# Protein content of whole-cell lysate from Akkermansia muciniphila strain AK19 [1-409 of 2048]

Akkermansia muciniphila, a gut bacterium that lives on host mucin, is split into several clades with divergent genomes, and strains from different clades compete in the gut. Here cultured cells of strain AK19 were pelleted, washed and disrupted by French press, and the lysate proteins were identified and quantified by label-free mass spectrometry. Peptides were matched to one A. muciniphila reference genome, so proteins unique to this strain may be missed.

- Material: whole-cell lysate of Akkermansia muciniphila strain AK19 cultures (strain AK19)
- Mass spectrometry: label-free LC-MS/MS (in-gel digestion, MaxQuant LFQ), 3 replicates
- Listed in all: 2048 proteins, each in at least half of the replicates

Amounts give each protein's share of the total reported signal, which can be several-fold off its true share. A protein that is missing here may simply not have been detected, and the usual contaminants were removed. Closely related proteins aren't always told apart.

hypothetical protein (WP_022397736.1): 1.7%; 50S ribosomal protein L13 (WP_022396002.1): 1.7%; 30S ribosomal protein S8 (WP_022396874.1): 1.5%; ribosome-associated translation inhibitor RaiA (WP_022397875.1): 1.5%; hypothetical protein (WP_012419488.1): 1.3%; type I glyceraldehyde-3-phosphate dehydrogenase (WP_022396231.1): 1.2%; 50S ribosomal protein L10 (WP_022396950.1): 1.2%; 50S ribosomal protein L10 (WP_012420084.1): 1.1%; HU family DNA-binding protein (WP_012420924.1): 1%; Large ribosomal subunit protein uL15 (rplO): 1%; 50S ribosomal protein L17 (WP_022397269.1): 1%; Elongation factor Tu (tuf): 0.99%; 50S ribosomal protein L9 (WP_022398118.1): 0.99%; HU family DNA-binding protein (WP_022398307.1): 0.97%; 30S ribosomal protein S13 (WP_022396508.1): 0.95%.
Large ribosomal subunit protein bL12 (rplL): 0.87%; Large ribosomal subunit protein bL28 (rpmB): 0.86%; 50S ribosomal protein L6 (WP_102721103.1): 0.86%; Small ribosomal subunit protein uS10 (rpsJ): 0.84%; Small ribosomal subunit protein uS12 (rpsL): 0.82%; Small ribosomal subunit protein uS13 (rpsM): 0.79%; hypothetical protein (WP_022198672.1): 0.76%; integration host factor subunit beta (WP_012419338.1): 0.72%; 50S ribosomal protein L11 (WP_022197881.1): 0.71%; hypothetical protein (WP_022398299.1): 0.7%; 50S ribosomal protein L22 (WP_022397794.1): 0.7%; type I glyceraldehyde-3-phosphate dehydrogenase (WP_012420455.1): 0.68%; co-chaperone GroES (WP_022396241.1): 0.67%; glucosamine-6-phosphate deaminase (WP_102734592.1): 0.67%; Large ribosomal subunit protein uL2 (rplB): 0.66%.
Small ribosomal subunit protein bS6 (rpsF): 0.65%; glycine zipper 2TM domain-containing protein (WP_022396303.1): 0.64%; type B 50S ribosomal protein L31 (WP_022396217.1): 0.61%; PepSY-like domain-containing protein (WP_022198272.1): 0.57%; 50S ribosomal protein L7/L12 (WP_022396951.1): 0.56%; acyl carrier protein (WP_022396893.1): 0.55%; 30S ribosomal protein S15 (WP_022396563.1): 0.53%; Large ribosomal subunit protein uL22 (rplV): 0.52%; Large ribosomal subunit protein uL3 (rplC): 0.52%; 30S ribosomal protein S2 (WP_102721700.1): 0.5%; ribosome-associated translation inhibitor RaiA (WP_012420042.1): 0.49%; chaperonin GroEL (WP_102722434.1): 0.48%; sugar phosphate nucleotidyltransferase (WP_232051430.1): 0.47%; hypothetical protein (WP_022197033.1): 0.46%; 50S ribosomal protein L20 (WP_022396602.1): 0.46%.
30S ribosomal protein S18 (WP_012419154.1): 0.46%; Small ribosomal subunit protein uS7 (rpsG): 0.45%; 50S ribosomal protein L5 (WP_012419973.1): 0.45%; DeoR/GlpR family DNA-binding transcription regulator (WP_012419521.1): 0.45%; methylmalonyl-CoA epimerase (WP_102722924.1): 0.43%; thioredoxin family protein (WP_161994136.1): 0.41%; Large ribosomal subunit protein uL6 (rplF): 0.4%; 30S ribosomal protein S17 (WP_012419351.1): 0.4%; 50S ribosomal protein L18 (WP_022396876.1): 0.39%; Ribosome-recycling factor (frr): 0.38%; Large ribosomal subunit protein uL14 (rplN): 0.37%; molecular chaperone DnaK (WP_102732276.1): 0.36%; Amuc_1100 family pilus-like protein (WP_186266138.1): 0.36%; 50S ribosomal protein L24 (WP_022396872.1): 0.36%; ferritin (WP_065529034.1): 0.36%.
Large ribosomal subunit protein bL19 (rplS): 0.35%; preprotein translocase subunit YajC (WP_157738216.1): 0.35%; 30S ribosomal protein S9 (WP_022396003.1): 0.35%; 30S ribosomal protein S3 (WP_022397795.1): 0.35%; 30S ribosomal protein S6 (WP_022396138.1): 0.35%; superoxide dismutase (WP_046435883.1): 0.35%; RidA family protein (WP_162852042.1): 0.34%; 30S ribosomal protein S9 (WP_102734178.1): 0.34%; 50S ribosomal protein L1 (WP_022396949.1): 0.34%; OsmC family protein (WP_022198369.1): 0.31%; thioredoxin (WP_022396328.1): 0.31%; Acyl carrier protein (acpP): 0.31%; elongation factor G (WP_012419363.1): 0.3%; succinate dehydrogenase/fumarate reductase iron-sulfur subunit (WP_102721138.1): 0.3%; triose-phosphate isomerase (WP_022397613.1): 0.29%.
elongation factor P (WP_012419922.1): 0.29%; hypothetical protein (WP_012419948.1): 0.29%; MotA/TolQ/ExbB proton channel family protein (WP_022397596.1): 0.28%; 30S ribosomal protein S5 (WP_012419977.1): 0.28%; trigger factor (WP_065528672.1): 0.27%; Large ribosomal subunit protein bL25 (rplY): 0.26%; triose-phosphate isomerase (WP_022198580.1): 0.26%; phosphoenolpyruvate carboxykinase (GTP) (WP_102734323.1): 0.25%; nucleoside-diphosphate kinase (WP_022396629.1): 0.25%; 50S ribosomal protein L27 (WP_022396460.1): 0.25%; 30S ribosomal protein S4 (WP_022198459.1): 0.25%; class II fructose-bisphosphate aldolase (WP_012419773.1): 0.25%; 50S ribosomal protein L21 (WP_012419537.1): 0.24%; single-stranded DNA-binding protein (WP_012420891.1): 0.24%; 50S ribosomal protein L4 (WP_012419360.1): 0.24%.
ADP-forming succinate--CoA ligase subunit beta (WP_022397861.1): 0.24%; rubrerythrin (WP_031931486.1): 0.24%; pyruvate:ferredoxin (flavodoxin) oxidoreductase (WP_094140598.1): 0.24%; STAS domain-containing protein (WP_022198012.1): 0.24%; Glutaminase (glsA): 0.23%; DNA-directed RNA polymerase subunit alpha (WP_012420541.1): 0.23%; chaperonin GroEL (WP_035196530.1): 0.23%; class II aldolase/adducin family protein (WP_102721994.1): 0.22%; Phosphoglycerate kinase (pgk): 0.22%; tetratricopeptide repeat protein (WP_102721220.1): 0.22%; Small ribosomal subunit protein bS16 (rpsP): 0.22%; succinate--CoA ligase subunit alpha (WP_102721768.1): 0.22%; OsmC family protein (WP_051729568.1): 0.21%; type II secretion system GspH family protein (WP_022396552.1): 0.21%; nucleotidyltransferase (WP_102721399.1): 0.21%.
ACP S-malonyltransferase (WP_102732184.1): 0.21%; GGGtGRT protein (WP_012420931.1): 0.21%; hypothetical protein (WP_012420269.1): 0.21%; co-chaperone GroES (WP_012420445.1): 0.21%; Small ribosomal subunit protein uS19 (rpsS): 0.2%; hypothetical protein (WP_146018184.1): 0.2%; acetolactate synthase small subunit (WP_022396120.1): 0.2%; translation elongation factor Ts (WP_022396311.1): 0.19%; polymer-forming cytoskeletal protein (WP_012420356.1): 0.19%; 4-hydroxy-tetrahydrodipicolinate reductase (dapB): 0.19%; hypothetical protein (WP_094139648.1): 0.19%; diaminopimelate dehydrogenase (WP_022198601.1): 0.19%; 50S ribosomal protein L1 (WP_022197880.1): 0.19%; biopolymer transporter ExbD (WP_046436761.1): 0.18%; phosphoribosylformylglycinamidine synthase subunit PurQ (WP_094136892.1): 0.18%.
peroxiredoxin (WP_046435424.1): 0.18%; DUF883 C-terminal domain-containing protein (WP_012419221.1): 0.18%; 50S ribosomal protein L9 (WP_022197022.1): 0.17%; DJ-1/PfpI family protein (WP_012419993.1): 0.17%; ribonuclease PH (WP_094137418.1): 0.17%; Malate dehydrogenase (mdh): 0.17%; 30S ribosomal protein S8 (WP_012419974.1): 0.17%; NAD-dependent epimerase/dehydratase family protein (WP_012419091.1): 0.16%; ROK family protein (WP_022397646.1): 0.16%; Large ribosomal subunit protein uL16 (rplP): 0.16%; 30S ribosomal protein S1 (WP_102712389.1): 0.16%; hypothetical protein (WP_102721552.1): 0.16%; phage holin family protein (WP_094139836.1): 0.16%; alanine--glyoxylate aminotransferase family protein (WP_022197117.1): 0.16%; YlbF family regulator (WP_102722534.1): 0.16%.
ketol-acid reductoisomerase (WP_102721257.1): 0.16%; polyribonucleotide nucleotidyltransferase (WP_102721913.1): 0.15%; hypothetical protein (WP_031930442.1): 0.15%; Large ribosomal subunit protein bL17 (rplQ): 0.15%; hypothetical protein (WP_094139849.1): 0.15%; translation elongation factor Ts, partial (WP_031930425.1): 0.15%; autotransporter outer membrane beta-barrel domain-containing protein (WP_102734952.1): 0.15%; ATP-dependent chaperone ClpB (WP_046437406.1): 0.15%; 50S ribosomal protein L3 (WP_102733685.1): 0.15%; aminoglycoside phosphotransferase family protein (WP_102721400.1): 0.15%; ATP phosphoribosyltransferase (WP_022398184.1): 0.15%; 30S ribosomal protein S2 (WP_012419726.1): 0.15%; FKBP-type peptidyl-prolyl cis-trans isomerase (WP_022396036.1): 0.14%; ADP-forming succinate--CoA ligase subunit beta (WP_094140193.1): 0.14%; autotransporter-associated beta strand repeat-containing protein (WP_128157609.1): 0.14%.
PepSY-like domain-containing protein (WP_012419943.1): 0.14%; 50S ribosomal protein L29 (WP_022397797.1): 0.14%; pyruvate, phosphate dikinase (WP_102732613.1): 0.14%; ACP S-malonyltransferase (WP_022397268.1): 0.14%; branched-chain-amino-acid transaminase (WP_102721580.1): 0.14%; DNA-directed RNA polymerase subunit beta (WP_240454381.1): 0.13%; 50S ribosomal protein L23 (WP_022397790.1): 0.13%; phosphoribosylaminoimidazolesuccinocarboxamide synthase (WP_022397579.1): 0.13%; enoyl-ACP reductase (WP_022396700.1): 0.13%; 30S ribosome-binding factor RbfA (WP_012420002.1): 0.13%; pyruvate, phosphate dikinase (WP_102722298.1): 0.13%; methylmalonyl-CoA mutase (WP_102722303.1): 0.13%; aminoglycoside phosphotransferase family protein (WP_012419092.1): 0.13%; histidine--tRNA ligase (WP_102720980.1): 0.13%; L-fucose isomerase (WP_102733387.1): 0.13%.
autotransporter-associated beta strand repeat-containing protein (WP_128191236.1): 0.12%; N-acetylglucosamine-6-phosphate deacetylase (WP_102721117.1): 0.12%; GDP-mannose 4,6-dehydratase (WP_102721901.1): 0.12%; diaminopimelate dehydrogenase (WP_022397636.1): 0.12%; pilus assembly protein PilM (WP_128153838.1): 0.12%; large conductance mechanosensitive channel protein MscL (WP_012419919.1): 0.12%; acyl-CoA carboxylase subunit beta (WP_022197872.1): 0.12%; ribose-phosphate pyrophosphokinase (WP_012420508.1): 0.12%; efflux transporter outer membrane subunit (WP_102734658.1): 0.12%; transcription termination/antitermination protein NusG (WP_012420087.1): 0.12%; AIR carboxylase family protein (WP_012419174.1): 0.12%; glutamate decarboxylase (WP_046437926.1): 0.12%; DNA-directed RNA polymerase subunit beta (WP_012420082.1): 0.12%; type II secretion system GspH family protein (WP_022198426.1): 0.12%; hypothetical protein (WP_102733629.1): 0.12%.
thioredoxin family protein (WP_102732570.1): 0.11%; peptidylprolyl isomerase (WP_128153831.1): 0.11%; hypothetical protein (WP_022397485.1): 0.11%; acetyl-CoA hydrolase/transferase family protein (WP_102722867.1): 0.11%; type I-C CRISPR-associated protein Cas7/Csd2 (WP_172621306.1): 0.11%; hypothetical protein (WP_012420140.1): 0.11%; Polyribonucleotide nucleotidyltransferase (pnp): 0.11%; tetratricopeptide repeat protein (WP_167525135.1): 0.11%; alpha-glucan family phosphorylase (WP_012419293.1): 0.11%; RNA-binding protein (WP_022396903.1): 0.11%; OmpH family outer membrane protein (WP_022198432.1): 0.1%; trigger factor (WP_102721186.1): 0.1%; porin family protein (WP_022396750.1): 0.1%; hypothetical protein (WP_128153903.1): 0.1%; methylmalonyl-CoA mutase subunit beta (WP_102722304.1): 0.1%.
NAD(P)H-dependent oxidoreductase subunit E (WP_012420648.1): 0.1%; type II secretion system F family protein (WP_046435767.1): 0.098%; IMP dehydrogenase (WP_022197802.1): 0.098%; insulinase family protein (WP_161994055.1): 0.097%; fumarate reductase/succinate dehydrogenase flavoprotein subunit (WP_012420029.1): 0.097%; L-fucose mutarotase (WP_031931519.1): 0.096%; hypothetical protein (WP_022396083.1): 0.096%; methylmalonyl-CoA mutase (WP_046436322.1): 0.094%; phage holin family protein (WP_022397528.1): 0.094%; rod shape-determining protein (WP_012419593.1): 0.094%; peptidylprolyl isomerase (WP_022397903.1): 0.093%; bifunctional UDP-3-O-[3-hydroxymyristoyl] N-acetylglucosamine deacetylase/3-hydroxyacyl-ACP dehydratase (WP_022398288.1): 0.093%; 3-oxoacyl-[acyl-carrier-protein] reductase (WP_022197437.1): 0.093%; enoyl-ACP reductase (WP_012420677.1): 0.092%; YbjN domain-containing protein (WP_022197192.1): 0.092%.
pyridoxal phosphate-dependent aminotransferase (WP_102722538.1): 0.092%; KH domain-containing protein (WP_102711411.1): 0.091%; 6-phosphofructokinase (WP_102722871.1): 0.09%; PDZ domain-containing protein (WP_162000334.1): 0.09%; 3-deoxy-8-phosphooctulonate synthase (WP_022396315.1): 0.09%; Small ribosomal subunit protein uS15 (rpsO): 0.089%; branched-chain-amino-acid transaminase (WP_046436520.1): 0.089%; ketol-acid reductoisomerase (WP_256151032.1): 0.089%; ATP synthase F0 subunit B (WP_094136914.1): 0.089%; hypothetical protein (WP_128153864.1): 0.089%; hypothetical protein (WP_128157563.1): 0.088%; molecular chaperone HtpG (WP_102734643.1): 0.088%; YbjN domain-containing protein (WP_022398267.1): 0.087%; Large ribosomal subunit protein bL20 (rplT): 0.087%; transcription termination factor NusA (WP_102734392.1): 0.087%.
GDSL-type esterase/lipase family protein (WP_022198475.1): 0.087%; glycine C-acetyltransferase (WP_046436027.1): 0.087%; 4-hydroxy-tetrahydrodipicolinate reductase (WP_102722906.1): 0.086%; 3-deoxy-7-phosphoheptulonate synthase (WP_031930484.1): 0.085%; F0F1 ATP synthase subunit delta (WP_046436712.1): 0.085%; peptidylprolyl isomerase (WP_123051989.1): 0.085%; TatD family hydrolase (WP_180971107.1): 0.084%; TonB-dependent receptor (WP_161994234.1): 0.084%; prepilin-type N-terminal cleavage/methylation domain-containing protein (WP_046437118.1): 0.084%; argininosuccinate synthase (WP_102722863.1): 0.083%; hypothetical protein (WP_102734525.1): 0.083%; hypothetical protein (WP_012420775.1): 0.083%; ribose 5-phosphate isomerase B (WP_099421501.1): 0.082%; catalase HPII (WP_102734695.1): 0.08%; hypothetical protein (WP_128153431.1): 0.079%.
tetratricopeptide repeat protein (WP_102722854.1): 0.078%; methylmalonyl-CoA epimerase (WP_022197871.1): 0.078%; 6-phosphofructokinase (WP_022396132.1): 0.078%; alcohol dehydrogenase catalytic domain-containing protein (WP_022197667.1): 0.077%; metal-dependent transcriptional regulator (WP_012419304.1): 0.077%; argininosuccinate synthase (WP_022198577.1): 0.076%; hypothetical protein (WP_102733311.1): 0.076%; efflux RND transporter periplasmic adaptor subunit (WP_102722257.1): 0.074%; 30S ribosomal protein S21 (WP_022396531.1): 0.074%; hypothetical protein (WP_022197928.1): 0.074%; thioredoxin-like domain-containing protein (WP_161994081.1): 0.074%; prepilin-type N-terminal cleavage/methylation domain-containing protein (WP_161994092.1): 0.074%; Fe-S cluster assembly ATPase SufC (WP_046436699.1): 0.074%; Hsp33 family molecular chaperone HslO (WP_102734220.1): 0.074%; hypothetical protein (WP_102734843.1): 0.073%.
arsenate reductase family protein (WP_012419295.1): 0.073%; Beta-hexosaminidase Amuc_2136 (Amuc_2136): 0.073%; GatB/YqeY domain-containing protein (WP_065529457.1): 0.072%; type B 50S ribosomal protein L36 (WP_065529996.1): 0.071%; MraZ protein (WP_012419701.1): 0.071%; DUF4982 domain-containing protein (WP_102733686.1): 0.071%; N-acetylglucosamine-6-phosphate deacetylase (WP_102758629.1): 0.071%; prepilin-type N-terminal cleavage/methylation domain-containing protein (WP_022397614.1): 0.071%; L-threonine 3-dehydrogenase (WP_219723852.1): 0.071%; recombinase RecA (WP_022397718.1): 0.071%; hypothetical protein (WP_022198325.1): 0.071%; phosphopyruvate hydratase (WP_102733072.1): 0.07%; 3-deoxy-8-phosphooctulonate synthase (WP_012419728.1): 0.07%; hypothetical protein (WP_128153736.1): 0.07%; ROK family protein (WP_012419642.1): 0.07%.
NAD(P)H-dependent oxidoreductase (WP_102734093.1): 0.069%; hypothetical protein (WP_128153385.1): 0.069%; 30S ribosomal protein S14 (WP_022397607.1): 0.069%; hypothetical protein (WP_022197104.1): 0.068%; translation initiation factor IF-3 (WP_012420765.1): 0.068%; DNA polymerase III subunit beta (WP_012419864.1): 0.066%; hypothetical protein (WP_046434370.1): 0.066%; thioredoxin-disulfide reductase (WP_012420309.1): 0.066%; rubrerythrin (WP_022397298.1): 0.066%; glucose-6-phosphate isomerase (WP_102722300.1): 0.066%; 2-enoyl thioester reductase domain-containing protein (WP_102733058.1): 0.066%; DOMON-like domain-containing protein (WP_128153883.1): 0.065%; 30S ribosomal protein S11 (WP_146016571.1): 0.065%; hypothetical protein (WP_146017860.1): 0.065%; STAS domain-containing protein (WP_022398168.1): 0.065%.
iron-containing alcohol dehydrogenase (WP_102734614.1): 0.065%; 50S ribosomal protein L35 (WP_012420592.1): 0.065%; nucleotide exchange factor GrpE (WP_022197538.1): 0.065%; phosphoribosylformylglycinamidine synthase subunit PurQ (WP_022397582.1): 0.064%; type IV pilus twitching motility protein PilT (WP_128153701.1): 0.064%; bifunctional phosphoribosylaminoimidazolecarboxamide formyltransferase/IMP cyclohydrolase (WP_012420246.1): 0.064%; methylmalonyl-CoA mutase subunit beta (WP_046436324.1): 0.063%; Bifunctional protein PyrR (pyrR): 0.063%; aspartate--tRNA ligase (WP_102720981.1): 0.063%; hypothetical protein (WP_102733619.1): 0.063%; twin-arginine translocase TatA/TatE family subunit (WP_256943663.1): 0.063%; thioredoxin family protein (WP_161994046.1): 0.063%; succinate dehydrogenase cytochrome b subunit (WP_012420030.1): 0.062%; SufE family protein (WP_022398072.1): 0.062%; response regulator (WP_102734370.1): 0.061%.
Bifunctional protein FolD (folD): 0.061%; tryptophanase (WP_102722314.1): 0.061%; GreA/GreB family elongation factor (WP_012419584.1): 0.061%; phenylalanine--tRNA ligase subunit alpha (WP_102722318.1): 0.061%; orotidine-5-phosphate decarboxylase (WP_232051389.1): 0.061%; preQ(1) synthase (WP_197736716.1): 0.06%; aminomethyl-transferring glycine dehydrogenase (WP_102734858.1): 0.06%; dihydrodipicolinate synthase family protein (WP_022398258.1): 0.059%; carboxylating nicotinate-nucleotide diphosphorylase (WP_065528798.1): 0.059%; Pantothenate synthetase (panC): 0.059%; F0F1 ATP synthase subunit beta (WP_197736720.1): 0.059%; hypothetical protein (WP_046436066.1): 0.058%; isoleucine--tRNA ligase (WP_102734805.1): 0.058%; efflux RND transporter permease subunit (WP_102734657.1): 0.058%; polyphenol oxidase family protein (WP_180970959.1): 0.058%.
hypothetical protein (WP_128153543.1): 0.058%; carbamoyl-phosphate synthase large subunit (WP_102733732.1): 0.058%; prepilin-type N-terminal cleavage/methylation domain-containing protein (WP_012419796.1): 0.058%; DEAD/DEAH box helicase (WP_102734578.1): 0.058%; 3-deoxy-manno-octulosonate cytidylyltransferase (WP_022198711.1): 0.058%; Large ribosomal subunit protein uL13 (rplM): 0.058%; ATP-dependent Clp protease ATP-binding subunit (WP_102721369.1): 0.058%; type I 3-dehydroquinate dehydratase (WP_012420532.1): 0.057%; bifunctional glutamate N-acetyltransferase/amino-acid acetyltransferase ArgJ (WP_232051399.1): 0.057%; alanine--glyoxylate aminotransferase family protein (WP_102721558.1): 0.056%; hypothetical protein (WP_012420031.1): 0.056%; M42 family metallopeptidase (WP_022397584.1): 0.056%; exosortase system-associated protein, TIGR04073 family (WP_012419843.1): 0.055%; hypothetical protein (WP_128153439.1): 0.055%; hypothetical protein (WP_022198536.1): 0.055%.
sugar phosphate nucleotidyltransferase (WP_102733060.1): 0.055%; nucleoside monophosphate kinase (WP_102732924.1): 0.055%; hypothetical protein (WP_012420168.1): 0.055%; hypothetical protein (WP_042447604.1): 0.055%; MotA/TolQ/ExbB proton channel family protein (WP_022197693.1): 0.055%; MFS transporter (WP_130088608.1): 0.055%; UDP-glucose 4-epimerase GalE (WP_012420166.1): 0.054%; 4-hydroxy-tetrahydrodipicolinate synthase (WP_022396966.1): 0.054%; flotillin-like protein FloA (WP_012419766.1): 0.054%; phosphoribosylglycinamide formyltransferase (WP_102734474.1): 0.053%; tetratricopeptide repeat protein (WP_128153880.1): 0.053%; acetyl-CoA hydrolase/transferase family protein (WP_022197380.1): 0.053%; 2,3-bisphosphoglycerate-independent phosphoglycerate mutase (WP_102721863.1): 0.053%; M42 family metallopeptidase (WP_012419915.1): 0.053%; hypothetical protein (WP_102734844.1): 0.052%.
galactokinase (WP_046437682.1): 0.052%; autotransporter outer membrane beta-barrel domain-containing protein (WP_128153832.1): 0.052%; Acetylglutamate kinase (argB): 0.052%; hypothetical protein (WP_102721852.1): 0.052%; polyprenyl synthetase family protein (WP_022396021.1): 0.052%; polymer-forming cytoskeletal protein (WP_232051400.1): 0.052%; Aspartate carbamoyltransferase catalytic subunit (pyrB): 0.051%; tetratricopeptide repeat protein (WP_102734873.1): 0.051%; aspartate-semialdehyde dehydrogenase (WP_012420305.1): 0.051%; hypothetical protein (WP_022197661.1): 0.051%; phenylalanine--tRNA ligase subunit beta (WP_102733322.1): 0.051%; hypothetical protein (WP_102734240.1): 0.05%; preprotein translocase subunit SecA (WP_022397096.1): 0.05%; polysaccharide biosynthesis/export family protein (WP_161994023.1): 0.05%; hypothetical protein (WP_102734555.1): 0.05%.
NADH-quinone oxidoreductase subunit D (nuoD): 0.05%; formate--tetrahydrofolate ligase (WP_102735010.1): 0.05%; MoxR family ATPase (WP_012420813.1): 0.05%; Glutamate--tRNA ligase (gltX): 0.05%; glutamine-hydrolyzing GMP synthase (WP_102721589.1): 0.049%; methionine--tRNA ligase (WP_046435245.1): 0.049%; GspE/PulE family protein (WP_022396635.1): 0.049%; fumarate hydratase (WP_102734352.1): 0.049%; transcriptional repressor (WP_022396459.1): 0.049%; aminopeptidase P N-terminal domain-containing protein (WP_128153840.1): 0.049%; sulfite reductase subunit alpha (WP_128153772.1): 0.048%; phosphoribosylformylglycinamidine cyclo-ligase (WP_022198477.1): 0.048%; BatD family protein (WP_102732438.1): 0.048%; type I-C CRISPR-associated protein Cas5c (WP_102734060.1): 0.048%; NAD(P)H-dependent oxidoreductase (WP_022396205.1): 0.048%.
TonB-dependent receptor (WP_046435690.1): 0.047%; hypothetical protein (WP_102736636.1): 0.047%; GDP-mannose 4,6-dehydratase (WP_012420289.1): 0.046%; NUDIX domain-containing protein (WP_094139091.1): 0.046%; serine hydrolase (WP_012420517.1): 0.046%; thioesterase family protein (WP_232051455.1): 0.046%; orotate phosphoribosyltransferase (WP_022397339.1): 0.046%; phosphoglycerate dehydrogenase (WP_012419757.1): 0.046%; hypothetical protein (WP_012420424.1): 0.046%; bifunctional UDP-3-O-[3-hydroxymyristoyl] N-acetylglucosamine deacetylase/3-hydroxyacyl-ACP dehydratase (WP_022197214.1): 0.046%; cob(I)yrinic acid a,c-diamide adenosyltransferase (WP_180971007.1): 0.046%; ornithine carbamoyltransferase (WP_012420786.1): 0.046%; glycine cleavage system aminomethyltransferase GcvT (WP_102722662.1): 0.046%; flavin reductase family protein (WP_102731956.1): 0.046%; hypothetical protein (WP_022196984.1): 0.045%.
gamma carbonic anhydrase family protein (WP_240454364.1): 0.045%; tetratricopeptide repeat protein (WP_161994244.1): 0.045%; sugar-binding protein (WP_232051429.1): 0.045%; hypothetical protein (WP_012420228.1): 0.045%; LPS assembly lipoprotein LptE (WP_012419661.1): 0.045%; thiazole synthase (WP_102732022.1): 0.044%; hypothetical protein (WP_022397580.1): 0.044%; pyruvate carboxylase subunit B (WP_102728771.1): 0.044%; hypothetical protein (WP_128153925.1): 0.044%; ParB/RepB/Spo0J family partition protein (WP_102721066.1): 0.044%; hypothetical protein (WP_102734724.1): 0.044%; CTP synthase (WP_102734784.1): 0.044%; SDR family oxidoreductase (WP_022197961.1): 0.044%; adenosylcobalamin-dependent ribonucleoside-diphosphate reductase (WP_102722294.1): 0.044%; (d)CMP kinase (WP_102734889.1): 0.044%.
DUF4870 domain-containing protein (WP_022397366.1): 0.043%; hypothetical protein (WP_012419185.1): 0.043%; YicC family protein (WP_102732197.1): 0.043%; hypothetical protein (WP_022395928.1): 0.043%.

The most abundant proteins are ribosomal subunits, HU and integration host factor DNA-binding proteins, glyceraldehyde-3-phosphate dehydrogenase and elongation factor Tu. The ribosome hibernation factor RaiA ranks near the top, and two separate entries each for RaiA and glyceraldehyde-3-phosphate dehydrogenase are detected.